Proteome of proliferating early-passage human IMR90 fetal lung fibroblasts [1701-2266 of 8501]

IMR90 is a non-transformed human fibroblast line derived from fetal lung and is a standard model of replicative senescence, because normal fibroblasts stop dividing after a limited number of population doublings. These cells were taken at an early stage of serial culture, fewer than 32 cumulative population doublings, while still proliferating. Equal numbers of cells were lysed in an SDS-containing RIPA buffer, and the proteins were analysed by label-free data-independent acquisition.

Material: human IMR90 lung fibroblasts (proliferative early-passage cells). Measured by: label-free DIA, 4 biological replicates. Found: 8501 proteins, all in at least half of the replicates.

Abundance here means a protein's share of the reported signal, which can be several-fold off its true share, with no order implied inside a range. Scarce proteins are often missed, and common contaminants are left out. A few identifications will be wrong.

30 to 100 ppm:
A0A8I5KWQ7, Krev interaction trapped protein 1
AAK1, AP2-associated protein kinase 1
AAMP, Angio-associated migratory cell protein
ABCC1, Multidrug resistance-associated protein 1
ABHD12, Lysophosphatidylserine lipase ABHD12
ACAA2, 3-ketoacyl-CoA thiolase, mitochondrial
ACIN1, Apoptotic chromatin condensation inducer in the nucleus
ACOT13, Acyl-coenzyme A thioesterase 13
ACP1, Low molecular weight phosphotyrosine protein phosphatase
ACTR10, Actin-related protein 10
ADAM9, Disintegrin and metalloproteinase domain-containing protein 9
ADISSP, Adipose-secreted signaling protein
AFG3L2, Mitochondrial inner membrane m-AAA protease component AFG3L2
AGPAT1, 1-acyl-sn-glycerol-3-phosphate acyltransferase alpha
AIP, AH receptor-interacting protein
AK6, Adenylate kinase isoenzyme 6
AKAP11, A-kinase anchor protein 11
AKAP8, A-kinase anchor protein 8
AKR1C2, Aldo-keto reductase family 1 member C2
AKR1C3, Aldo-keto reductase family 1 member C3
ALDH2, Aldehyde dehydrogenase, mitochondrial
AMFR, E3 ubiquitin-protein ligase AMFR
AMPD2, AMP deaminase 2
AMPH, Amphiphysin
ANAPC1, Anaphase-promoting complex subunit 1
ANKRD50, Ankyrin repeat domain-containing protein 50
ANLN, Anillin
ANTXR1, Anthrax toxin receptor 1
AP3M2, AP-3 complex subunit mu-2
AP3S1, AP-3 complex subunit sigma-1
APP, Amyloid-beta precursor protein
APPL2, DCC-interacting protein 13-beta
ARFGAP1, ADP-ribosylation factor GTPase-activating protein 1
ARGLU1, Arginine and glutamate-rich protein 1
ARHGAP17, Rho GTPase-activating protein 17
ARHGEF17, Rho guanine nucleotide exchange factor 17
ARL5B, ADP-ribosylation factor-like protein 5B
ARMC1, Armadillo repeat-containing protein 1
ASMTL, Probable bifunctional dTTP/UTP pyrophosphatase/methyltransferase protein
ATG3, Ubiquitin-like-conjugating enzyme ATG3
ATG7, Ubiquitin-like modifier-activating enzyme ATG7
ATL2, Atlastin-2
ATP1B1, Sodium/potassium-transporting ATPase subunit beta-1
ATP2C1, Calcium-transporting ATPase type 2C member 1
ATP5MK, ATP synthase F(0) complex subunit k, mitochondrial
ATP6AP1, V-type proton ATPase subunit S1
ATP6V1G1, V-type proton ATPase subunit G 1
ATRN, Attractin
ATXN2, Ataxin 2
BAG3, BAG family molecular chaperone regulator 3
BCCIP, BRCA2 and CDKN1A-interacting protein
BCL2L2, Bcl-2-like protein 2
BPNT1, 3'(2'),5'-bisphosphate nucleotidase 1
BPNT2, Golgi-resident adenosine 3',5'-bisphosphate 3'-phosphatase
BTF3L4, Transcription factor BTF3 homolog 4
C11orf68, UPF0696 protein C11orf68
C11orf98, Uncharacterized protein C11orf98
CAB39, Calcium-binding protein 39
CAST, Calpastatin
CAV2, Caveolin-2
CAVIN2, Caveolae-associated protein 2
CBX1, Chromobox 1
CCAR1, Cell division cycle and apoptosis regulator protein 1
CCDC124, Coiled-coil domain-containing protein 124
CCDC50, Coiled-coil domain-containing protein 50
CCDC6, Coiled-coil domain-containing protein 6
CCDC86, Coiled-coil domain-containing protein 86
CD276, CD276 antigen
CD81, CD81 antigen
CDC23, Cell division cycle protein 23 homolog
CDC5L, Cell division cycle 5-like protein
CDH11, Cadherin-11
CDIPT, CDP-diacylglycerol--inositol 3-phosphatidyltransferase
CDK5, Cyclin-dependent kinase 5
CELF1, CUGBP Elav-like family member 1
CEMIP2, Cell surface hyaluronidase CEMIP2
CENPF, Centromere protein F
CHAMP1, Chromosome alignment-maintaining phosphoprotein 1
CHID1, Chitinase domain-containing protein 1
CHMP1A, Charged multivesicular body protein 1A
CHMP3, Charged multivesicular body protein 3
CHMP4B, Charged multivesicular body protein 4b
CHMP5, Charged multivesicular body protein 5
CISD2, CDGSH iron-sulfur domain-containing protein 2
CKAP5, Cytoskeleton-associated protein 5
CLCN5, H(+)/Cl(-) exchange transporter 5
CLCN7, H(+)/Cl(-) exchange transporter 7
CLPP, ATP-dependent Clp protease proteolytic subunit, mitochondrial
CLPX, ATP-dependent clpX-like chaperone, mitochondrial
CMTR1, Cap-specific mRNA (nucleoside-2'-O-)-methyltransferase 1
CNN1, Calponin-1
COG2, Conserved oligomeric Golgi complex subunit 2
COG5, Conserved oligomeric Golgi complex subunit 5
COG6, Conserved oligomeric Golgi complex subunit 6
COL2A1, Collagen alpha-1(II) chain
COMMD10, COMM domain-containing protein 10
COPS3, COP9 signalosome complex subunit 3
COPS6, COP9 signalosome complex subunit 6
CPOX, Oxygen-dependent coproporphyrinogen-III oxidase, mitochondrial
CPSF7, Cleavage and polyadenylation specificity factor subunit 7
CRIP2, Cysteine-rich protein 2
CRKL, Crk-like protein
CSNK1A1, non-specific serine/threonine protein kinase
CSTF3, Cleavage stimulation factor subunit 3
CTNNBL1, Beta-catenin-like protein 1
CUL1, Cullin-1
CUL2, Cullin-2
CYB5R1, NADH-cytochrome b5 reductase 1
CYBRD1, Plasma membrane ascorbate-dependent reductase CYBRD1
CYLD, Ubiquitin carboxyl-terminal hydrolase CYLD
CYTH2, Cytohesin-2
DAG1, Dystroglycan 1
DCK, Deoxycytidine kinase
DCTD, Deoxycytidylate deaminase
DCTN3, Dynactin subunit 3
DCTN4, Dynactin subunit 4
DDAH2, Putative hydrolase DDAH2
DDX18, ATP-dependent RNA helicase DDX18
DDX42, ATP-dependent RNA helicase DDX42
DDX47, Probable ATP-dependent RNA helicase DDX47
DEGS1, Sphingolipid delta(4)-desaturase DES1
DHRS7, Dehydrogenase/reductase SDR family member 7
DIAPH1, Protein diaphanous homolog 1
DNAJB1, DnaJ homolog subfamily B member 1
DNAJB4, DnaJ homolog subfamily B member 4
DNAJC5, DnaJ homolog subfamily C member 5
DNAJC7, DnaJ homolog subfamily C member 7
DRAP1, Dr1-associated corepressor
DRG2, Developmentally-regulated GTP-binding protein 2
DST, Dystonin
DUSP11, RNA/RNP complex-1-interacting phosphatase
DUSP3, Dual specificity protein phosphatase 3
DYNLRB1, Dynein light chain roadblock-type 1
EBNA1BP2, Probable rRNA-processing protein EBP2
ECH1, Delta(3,5)-Delta(2,4)-dienoyl-CoA isomerase, mitochondrial
ECHDC1, Ethylmalonyl-CoA decarboxylase
ECM1, Extracellular matrix protein 1
EDIL3, EGF-like repeat and discoidin I-like domain-containing protein 3
EEF1E1, Eukaryotic translation elongation factor 1 epsilon-1
EIF2B1, Translation initiation factor eIF2B subunit alpha
EIF2B5, Translation initiation factor eIF2B subunit epsilon
EMC3, ER membrane protein complex subunit 3
EMC7, Endoplasmic reticulum membrane protein complex subunit 7
EML4, Echinoderm microtubule-associated protein-like 4
ENO2, Gamma-enolase
EPB41L3, Band 4.1-like protein 3
EPHB2, Ephrin type-B receptor 2
EPN1, Epsin-1
EPS15L1, Epidermal growth factor receptor substrate 15-like 1
ERAP1, Endoplasmic reticulum aminopeptidase 1
ERGIC3, Endoplasmic reticulum-Golgi intermediate compartment protein 3
EXOC3, Exocyst complex component 3
EXOSC2, Exosome complex component RRP4
EXOSC9, Exosome complex component RRP45
FADS2, Acyl-CoA 6-desaturase
FAF2, FAS-associated factor 2
FAH, Fumarylacetoacetase
FAHD1, Oxaloacetate tautomerase FAHD1, mitochondrial
FAM120A, Constitutive coactivator of PPAR-gamma-like protein 1
FAM98B, Protein FAM98B
FAP, Prolyl endopeptidase FAP
FASTKD2, FAST kinase domain-containing protein 2, mitochondrial
FDXR, NADPH:adrenodoxin oxidoreductase, mitochondrial
FHL1, Four and a half LIM domains protein 1
FHOD1, FH1/FH2 domain-containing protein 1
FIS1, Mitochondrial fission 1 protein
FKBP7, Peptidyl-prolyl cis-trans isomerase FKBP7
FKBP8, Peptidyl-prolyl cis-trans isomerase FKBP8
FLOT1, Flotillin-1
FLOT2, Flotillin-2
FOXK1, Forkhead box protein K1
FSTL1, Follistatin-related protein 1
FTSJ3, pre-rRNA 2'-O-ribose RNA methyltransferase FTSJ3
FZD2, Frizzled-2
FZD7, Frizzled-7
G6PC3, Glucose-6-phosphatase 3
GABARAP, Gamma-aminobutyric acid receptor-associated protein
GALNT12, Polypeptide N-acetylgalactosaminyltransferase 12
GAR1, H/ACA ribonucleoprotein complex subunit 1
GATAD2A, Transcriptional repressor p66-alpha
GFUS, GDP-L-fucose synthase
GHITM, Growth hormone-inducible transmembrane protein
GIPC1, PDZ domain-containing protein GIPC1
GJA1, Gap junction alpha-1 protein
GMPPA, Mannose-1-phosphate guanylyltransferase regulatory subunit alpha
GMPPB, Mannose-1-phosphate guanylyltransferase catalytic subunit beta
GNA11, Guanine nucleotide-binding protein subunit alpha-11
GOLGA2, Golgin A2
GOLGA3, Golgin subfamily A member 3
GOLIM4, Golgi integral membrane protein 4
GOLPH3, Golgi phosphoprotein 3
GPAA1, GPI-anchor transamidase component GPAA1
GPC1, Glypican-1
GRB2, Growth factor receptor-bound protein 2
GSTK1, Glutathione S-transferase kappa 1
GSTM2, Glutathione S-transferase Mu 2
GSTM4, Glutathione S-transferase Mu 4
GYS1, Glycogen [starch] synthase, muscle
H1-0, Histone H1.0
H1-1, Histone H1.1
H6PD, GDH/6PGL endoplasmic bifunctional protein
HAT1, Histone acetyltransferase type B catalytic subunit
HAUS2, HAUS augmin-like complex subunit 2
HCFC1, Host cell factor 1
HEBP1, Heme-binding protein 1
HECTD1, E3 ubiquitin-protein ligase HECTD1
HIP1R, Huntingtin-interacting protein 1-related protein
HLA-C, HLA class I histocompatibility antigen, C alpha chain
HLA-E, HLA class I histocompatibility antigen, alpha chain E
HMGN2, Non-histone chromosomal protein HMG-17
HNRNPLL, Heterogeneous nuclear ribonucleoprotein L-like
HPS5, BLOC-2 complex member HPS5
HSDL2, Hydroxysteroid dehydrogenase-like protein 2
HSPA13, Heat shock 70 kDa protein 13
HUWE1, E3 ubiquitin-protein ligase HUWE1
IARS2, Isoleucine--tRNA ligase, mitochondrial
ICAM1, Intercellular adhesion molecule 1
IDE, Insulin-degrading enzyme
IDH3B, Isocitrate dehydrogenase [NAD] subunit beta, mitochondrial
IDI1, Isopentenyl-diphosphate Delta-isomerase 1
IFI16, Gamma-interferon-inducible protein 16
IGBP1, Immunoglobulin-binding protein 1
IK, Protein Red
ILVBL, 2-hydroxyacyl-CoA lyase 2
INTS3, Integrator complex subunit 3
IPO4, Importin-4
IPO8, Importin-8
ISOC1, Isochorismatase domain-containing protein 1
ITGA1, Integrin alpha-1
ITM2B, Integral membrane protein 2B
KCTD10, BTB/POZ domain-containing adapter for CUL3-mediated RhoA degradation protein 3
KCTD5, BTB/POZ domain-containing protein KCTD5
KGD4, Alpha-ketoglutarate dehydrogenase component 4
KTN1, Kinectin
LACTB, Serine beta-lactamase-like protein LACTB, mitochondrial
LAMTOR1, Ragulator complex protein LAMTOR1
LAMTOR3, Ragulator complex protein LAMTOR3
LAPTM4A, Lysosomal-associated transmembrane protein 4A
LARP1, La-related protein 1
LDLR, Low-density lipoprotein receptor
LETM1, Mitochondrial proton/calcium exchanger protein
LNPK, Endoplasmic reticulum junction formation protein lunapark
LRP10, Low-density lipoprotein receptor-related protein 10
LRRFIP1, Leucine-rich repeat flightless-interacting protein 1
LSM4, U6 snRNA-associated Sm-like protein LSm4
LSM8, U6 snRNA-associated Sm-like protein LSm8
LTN1, E3 ubiquitin-protein ligase listerin
LUC7L2, Putative RNA-binding protein Luc7-like 2
MAD2L1, Mitotic spindle assembly checkpoint protein MAD2A
MAGT1, Dolichyl-diphosphooligosaccharide--protein glycosyltransferase subunit MAGT1
MAP4K4, non-specific serine/threonine protein kinase
MAPK3, Mitogen-activated protein kinase 3
MAVS, Mitochondrial antiviral-signaling protein
ME2, NAD-dependent malic enzyme, mitochondrial
MEAK7, MTOR-associated protein MEAK7
MEMO1, Protein MEMO1
MGLL, Monoglyceride lipase
MLEC, Malectin
MMS19, MMS19 nucleotide excision repair protein homolog
MORF4L2, Mortality factor 4-like protein 2
MPZL1, Myelin protein zero-like protein 1
MRPL11, Large ribosomal subunit protein uL11m
MRPL19, Large ribosomal subunit protein bL19m
MRPL2, Large ribosomal subunit protein uL2m
MRPL23, Large ribosomal subunit protein uL23m
MRPL24, Large ribosomal subunit protein uL24m
MRPL38, Large ribosomal subunit protein mL38
MRPL4, Large ribosomal subunit protein uL4m
MRPL47, Large ribosomal subunit protein uL29m
MRPL57, Large ribosomal subunit protein mL63
MRPL9, Large ribosomal subunit protein bL9m
MRPS34, Small ribosomal subunit protein mS34
MRPS9, Small ribosomal subunit protein uS9m
MT-CO1, Cytochrome c oxidase subunit 1
MTHFD1L, Monofunctional C1-tetrahydrofolate synthase, mitochondrial
NAT10, RNA cytidine acetyltransferase
NBAS, NBAS subunit of NRZ tethering complex
NCAPD3, Condensin-2 complex subunit D3
NCBP1, Nuclear cap-binding protein subunit 1
NCSTN, Nicastrin
NDRG3, Protein NDRG3
NDUFA4, Cytochrome c oxidase subunit NDUFA4
NDUFA5, NADH dehydrogenase [ubiquinone] 1 alpha subcomplex subunit 5
NDUFA6, NADH dehydrogenase [ubiquinone] 1 alpha subcomplex subunit 6
NDUFA9, NADH dehydrogenase [ubiquinone] 1 alpha subcomplex subunit 9, mitochondrial
NDUFB10, NADH dehydrogenase [ubiquinone] 1 beta subcomplex subunit 10
NDUFB11, NADH dehydrogenase [ubiquinone] 1 beta subcomplex subunit 11, mitochondrial
NDUFB3, NADH dehydrogenase [ubiquinone] 1 beta subcomplex subunit 3
NDUFB4, NADH dehydrogenase [ubiquinone] 1 beta subcomplex subunit 4
NDUFS5, NADH dehydrogenase [ubiquinone] iron-sulfur protein 5
NDUFV2, NADH dehydrogenase [ubiquinone] flavoprotein 2, mitochondrial
NDUFV3, NADH dehydrogenase [ubiquinone] flavoprotein 3, mitochondrial
NEDD4, E3 ubiquitin-protein ligase NEDD4
NEDD8, Ubiquitin-like protein NEDD8
NEDD8-MDP1, Magnesium-dependent phosphatase 1
NEK6, Serine/threonine-protein kinase Nek6
NEK7, Serine/threonine-protein kinase Nek7
NHLRC2, NHL repeat-containing protein 2
NHSL3, NHS-like protein 3
NIPSNAP1, Protein NipSnap homolog 1
NIPSNAP3A, Protein NipSnap homolog 3A
NME7, Nucleoside diphosphate kinase homolog 7
NMRAL1, NmrA-like family domain-containing protein 1
NOC2L, Nucleolar complex protein 2 homolog
NOL6, Nucleolar protein 6
NPLOC4, Nuclear protein localization protein 4 homolog
NR2F6, Nuclear receptor subfamily 2 group F member 6
NRAS, GTPase NRas
NRP2, Neuropilin-2
NSDHL, Sterol-4-alpha-carboxylate 3-dehydrogenase, decarboxylating
NSFL1C, NSFL1 cofactor p47
NT5C2, Cytosolic purine 5'-nucleotidase
NTMT1, N-terminal Xaa-Pro-Lys N-methyltransferase 1
NUCB2, Nucleobindin-2
NUDCD1, NudC domain-containing protein 1
NUDCD2, NudC domain-containing protein 2
NUMA1, Nuclear mitotic apparatus protein 1
NUMB, Protein numb homolog
NUP153, Nuclear pore complex protein Nup153
NUP205, Nuclear pore complex protein Nup205
NUP50, Nuclear pore complex protein Nup50
NUP54, Nucleoporin p54
NUP85, Nuclear pore complex protein Nup85
OCIAD1, OCIA domain-containing protein 1
OGDH, 2-oxoglutarate dehydrogenase complex component E1
OSBPL8, Oxysterol-binding protein-related protein 8
OSTC, Oligosaccharyltransferase complex subunit OSTC
OXA1L, OXA1L mitochondrial inner membrane insertase
P3H3, Prolyl 3-hydroxylase 3
P3H4, Endoplasmic reticulum protein SC65
PAIP1, Polyadenylate-binding protein-interacting protein 1
PBDC1, Protein PBDC1
PCNP, PEST proteolytic signal-containing nuclear protein
PCYT1A, Choline-phosphate cytidylyltransferase A
PDCD6, Programmed cell death protein 6
PDGFRB, Platelet-derived growth factor receptor beta
PDP1, [Pyruvate dehydrogenase [acetyl-transferring]]-phosphatase 1, mitochondrial
PDXDC1, Pyridoxal-dependent decarboxylase domain-containing protein 1
PFDN6, Prefoldin subunit 6
PGAM5, Serine/threonine-protein phosphatase PGAM5, mitochondrial
PGM1, Phosphoglucomutase-1
PGM2, Phosphopentomutase
PGM2L1, Glucose 1,6-bisphosphate synthase
PHPT1, 14 kDa phosphohistidine phosphatase
PIGT, GPI-anchor transamidase component PIGT
PIN1, Peptidyl-prolyl cis-trans isomerase NIMA-interacting 1
PIP4K2B, Phosphatidylinositol 5-phosphate 4-kinase type-2 beta
PLA2G15, Lysosomal phospholipase A and acyltransferase
PLBD2, Putative phospholipase B-like 2
PLRG1, Pleiotropic regulator 1
PLSCR1, Phospholipid scramblase 1
PMPCB, Mitochondrial-processing peptidase subunit beta
PMVK, Phosphomevalonate kinase
PNPT1, Polyribonucleotide nucleotidyltransferase 1, mitochondrial
PODXL, Podocalyxin
POFUT2, GDP-fucose protein O-fucosyltransferase 2
POGLUT3, Protein O-glucosyltransferase 3
POLR1A, DNA-directed RNA polymerase I subunit RPA1
POLR2E, DNA-directed RNA polymerases I, II, and III subunit RPABC1
PON2, Paraoxonase
POP1, Ribonucleases P/MRP protein subunit POP1
PPA2, Inorganic pyrophosphatase 2, mitochondrial
PPID, Peptidyl-prolyl cis-trans isomerase D
PPIE, Peptidyl-prolyl cis-trans isomerase E
PPP1R18, Phostensin
PPP2R2A, Serine/threonine-protein phosphatase 2A 55 kDa regulatory subunit B alpha isoform
PPP2R5D, Serine/threonine-protein phosphatase 2A 56 kDa regulatory subunit delta isoform
PPP2R5E, Serine/threonine-protein phosphatase 2A 56 kDa regulatory subunit epsilon isoform
PPP6C, Serine/threonine-protein phosphatase 6 catalytic subunit
PRAF2, PRA1 family protein 2
PRCP, Lysosomal Pro-X carboxypeptidase
PRKAA1, 5'-AMP-activated protein kinase catalytic subunit alpha-1
PRPF3, U4/U6 small nuclear ribonucleoprotein Prp3
PRPF40A, Pre-mRNA-processing factor 40 homolog A
PRPSAP2, Phosphoribosyl pyrophosphate synthase-associated protein 2
PSAP, Prosaposin
PSMD10, 26S proteasome non-ATPase regulatory subunit 10
PSMG1, Proteasome assembly chaperone 1
PTCD3, Small ribosomal subunit protein mS39
PTDSS1, Phosphatidylserine synthase 1
PTK7, Inactive tyrosine-protein kinase 7
PTP4A2, Protein tyrosine phosphatase type IVA 2
PTPN11, Tyrosine-protein phosphatase non-receptor type 11
PTPN23, Tyrosine-protein phosphatase non-receptor type 23
PTRH2, Peptidyl-tRNA hydrolase 2, mitochondrial
PTTG1IP, Pituitary tumor-transforming gene 1 protein-interacting protein
PWP1, Periodic tryptophan protein 1 homolog
PWP2, Periodic tryptophan protein 2 homolog
PXDN, Peroxidasin homolog
PYCR1, Pyrroline-5-carboxylate reductase 1, mitochondrial
QKI, KH domain-containing RNA-binding protein QKI
RAB35, Ras-related protein Rab-35
RAB3GAP2, Rab3 GTPase-activating protein non-catalytic subunit
RANBP3, Ran-binding protein 3
RANBP6, Ran-binding protein 6
RAP1GDS1, Rap1 GTPase-GDP dissociation stimulator 1
RAP2B, Ras-related protein Rap-2b
RBM42, RNA-binding protein 42
RCC2, Protein RCC2
RCOR3, REST corepressor 3
RDH11, Retinol dehydrogenase 11
RHOG, Rho-related GTP-binding protein RhoG
RIF1, Telomere-associated protein RIF1
RMDN3, Regulator of microtubule dynamics protein 3
ROCK1, Rho-associated protein kinase 1
ROCK2, Rho-associated protein kinase 2
RPA2, Replication protein A 32 kDa subunit
RPL7L1, Ribosomal protein uL30-like
RRAGB, Ras-related GTP-binding protein B
RRAGC, Ras-related GTP-binding protein C
RRAS2, Ras-related protein R-Ras2
RRM2, Ribonucleoside-diphosphate reductase subunit M2
RRP12, RRP12-like protein
RTCA, RNA 3'-terminal phosphate cyclase
RTRAF, RNA transcription, translation and transport factor protein
SACM1L, Phosphatidylinositol-3-phosphatase SAC1
SAFB, Scaffold attachment factor B1
SAMHD1, Deoxynucleoside triphosphate triphosphohydrolase SAMHD1
SART1, U4/U6.U5 tri-snRNP-associated protein 1
SART3, Spliceosome associated factor 3, U4/U6 recycling protein
SCAF8, SR-related and CTD-associated factor 8
SCAMP1, Secretory carrier-associated membrane protein 1
SDHB, Succinate dehydrogenase [ubiquinone] iron-sulfur subunit, mitochondrial
SEC23IP, SEC23-interacting protein
SEC24A, Protein transport protein Sec24A
SEC24B, Protein transport protein Sec24B
SEC62, Translocation protein SEC62
SEC63, Translocation protein SEC63 homolog
SEPHS1, Selenide, water dikinase 1
SERPINB2, Plasminogen activator inhibitor 2
SETMAR, Histone-lysine N-methyltransferase SETMAR
SF3B4, Splicing factor 3B subunit 4
SF3B6, Splicing factor 3B subunit 6
SFXN3, Sideroflexin-3
SH3BP4, SH3 domain-binding protein 4
SH3KBP1, SH3 domain-containing kinase-binding protein 1
SHC1, SHC-transforming protein 1
SIGMAR1, Sigma non-opioid intracellular receptor 1
SKIC8, Superkiller complex protein 8
SLC12A4, Solute carrier family 12 member 4
SLC25A13, Electrogenic aspartate/glutamate antiporter SLC25A13, mitochondrial
SLC25A24, Mitochondrial adenyl nucleotide antiporter SLC25A24
SLC2A3, Solute carrier family 2, facilitated glucose transporter member 3
SLC30A1, Proton-coupled zinc antiporter SLC30A1
SLC30A7, Zinc transporter 7
SLC39A14, Metal cation symporter ZIP14
SLC7A1, High affinity cationic amino acid transporter 1
SLC7A14, Solute carrier family 7 member 14
SLIRP, SRA stem-loop-interacting RNA-binding protein, mitochondrial
SMAD3, Mothers against decapentaplegic homolog 3
SMARCA4, SWI/SNF related BAF chromatin remodeling complex subunit ATPase 4
SMC2, Structural maintenance of chromosomes protein 2
SMPD4, Sphingomyelin phosphodiesterase 4
SMURF2, E3 ubiquitin-protein ligase SMURF2
SNRNP40, U5 small nuclear ribonucleoprotein 40 kDa protein
SNW1, SNW domain-containing protein 1
SNX1, Sorting nexin-1
SNX17, Sorting nexin-17
SNX6, Sorting nexin-6
SNX9, Sorting nexin-9
SORD, Sorbitol dehydrogenase
SPAG5, Sperm-associated antigen 5
SPC24, Kinetochore protein Spc24
SPCS1, Signal peptidase complex subunit 1
SPTLC1, Serine palmitoyltransferase 1
SRP19, Signal recognition particle 19 kDa protein
SRPK1, SRSF protein kinase 1
SRRT, Serrate RNA effector molecule homolog
SRSF5, Serine/arginine-rich splicing factor 5
STAT2, Signal transducer and activator of transcription 2
STIM1, Stromal interaction molecule 1
STK24, Serine/threonine-protein kinase 24
STK39, non-specific serine/threonine protein kinase
STRN4, Striatin-4
STX12, Syntaxin-12
STX4, Syntaxin-4
STXBP3, Syntaxin-binding protein 3
STXBP4, Syntaxin-binding protein 4
SUCLA2, Succinate--CoA ligase [ADP-forming] subunit beta, mitochondrial
SUCLG2, Succinate--CoA ligase [GDP-forming] subunit beta, mitochondrial
SUN2, SUN domain-containing protein 2
SUPT5H, Transcription elongation factor SPT5
SVIL, Supervillin
TBL1XR1, F-box-like/WD repeat-containing protein TBL1XR1
TBL3, Transducin beta-like protein 3
TCIRG1, V-type proton ATPase 116 kDa subunit a 3
TES, Testin
TGOLN2, Trans-Golgi network integral membrane protein 2
THOC3, THO complex subunit 3
TIAL1, Nucleolysin TIAR
TIMM44, Mitochondrial import inner membrane translocase subunit TIM44
TJP1, Tight junction protein 1
TK1, Thymidine kinase, cytosolic
TMED5, Transmembrane emp24 domain-containing protein 5
TMEM11, Transmembrane protein 11, mitochondrial
TMEM214, Transmembrane protein 214
TMEM30A, Cell cycle control protein 50A
TMEM59, Transmembrane protein 59
TMEM87A, Transmembrane protein 87A
TMF1, TATA element modulatory factor
TMSB4X, Thymosin beta-4
TMX2, Thioredoxin-related transmembrane protein 2
TNPO3, Transportin-3
TNS1, Tensin-1
TOMM20, Mitochondrial import receptor subunit TOM20 homolog
TOMM22, Mitochondrial import receptor subunit TOM22 homolog
TP53I3, Quinone oxidoreductase PIG3
TPRG1L, Tumor protein p63-regulated gene 1-like protein
TRA2A, Transformer-2 protein homolog alpha
TRAM2, Translocating chain-associated membrane protein 2
TRAPPC2L, Trafficking protein particle complex subunit 2-like protein
TRIM41, E3 ubiquitin-protein ligase TRIM41
TRIP13, Pachytene checkpoint protein 2 homolog
TRIP6, Thyroid receptor-interacting protein 6
TSR1, Pre-rRNA-processing protein TSR1 homolog
TTLL12, Tubulin--tyrosine ligase-like protein 12
TUBA4A, Tubulin alpha-4A chain
TUBG1, Tubulin gamma-1 chain
TUFT1, Tuftelin
TXNDC9, Thioredoxin domain-containing protein 9
UACA, Uveal autoantigen with coiled-coil domains and ankyrin repeats
UBA3, NEDD8-activating enzyme E1 catalytic subunit
UBA6, Ubiquitin-like modifier-activating enzyme 6
UBE2S, Ubiquitin-conjugating enzyme E2 S
UBE2Z, Ubiquitin-conjugating enzyme E2 Z
UBLCP1, Ubiquitin-like domain-containing CTD phosphatase 1
UBQLN2, Ubiquilin-2
UBQLN4, Ubiquilin-4
UBR4, E3 ubiquitin-protein ligase UBR4
UBTF, Nucleolar transcription factor 1
UCHL3, Ubiquitin carboxyl-terminal hydrolase isozyme L3
UCHL5, Ubiquitin carboxyl-terminal hydrolase isozyme L5
UCKL1, Uridine-cytidine kinase-like 1
UFL1, E3 UFM1-protein ligase 1
UGCG, Ceramide glucosyltransferase
UMPS, Uridine 5'-monophosphate synthase
UQCRB, Cytochrome b-c1 complex subunit 7
UQCRQ, Cytochrome b-c1 complex subunit 8
UROD, Uroporphyrinogen decarboxylase
UTP20, Small subunit processome component 20 homolog
VAMP7, Vesicle-associated membrane protein 7
VAPB, Vesicle-associated membrane protein-associated protein B/C
VKORC1L1, vitamin-K-epoxide reductase (warfarin-sensitive)
VRK2, Serine/threonine-protein kinase VRK2
VTA1, Vacuolar protein sorting-associated protein VTA1 homolog
WASF2, Actin-binding protein WASF2
WBP11, WW domain-binding protein 11
WBP2, WW domain-binding protein 2
WDFY1, WD repeat and FYVE domain-containing protein 1
WDR12, Ribosome biogenesis protein WDR12
WDR43, WD repeat-containing protein 43
WDR44, WD repeat-containing protein 44
WFS1, Wolframin
WLS, Protein wntless homolog
WRNIP1, ATPase WRNIP1
XPO7, Exportin-7
XPOT, Exportin-T
XRN2, 5'-3' exoribonuclease 2
YARS2, Tyrosine--tRNA ligase, mitochondrial
YES1, Tyrosine-protein kinase Yes
YTHDF2, YTH domain-containing family protein 2
ZC3HAV1, Zinc finger CCCH-type containing, antiviral 1
ZFP36L1, mRNA decay activator protein ZFP36L1
ZNF622, Cytoplasmic 60S subunit biogenesis factor ZNF622
ZNF629, Zinc finger protein 629
ZRANB2, Zinc finger Ran-binding domain-containing protein 2